Title: Danio rerio tjp2a – Tight junction protein 2a (zona occludens 2)

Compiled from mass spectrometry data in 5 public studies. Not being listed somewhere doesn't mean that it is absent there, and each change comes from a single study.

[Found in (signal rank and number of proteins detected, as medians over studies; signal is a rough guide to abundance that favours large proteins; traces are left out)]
- liver — rank 1100 of 5200 (1 study)
- sperm — rank 1800 of 4700 (1 study)
- embryo — rank 2300 of 5700 (2 studies, 1100 to 3600)
- larval trunk — rank 3100 of 5700 (1 study)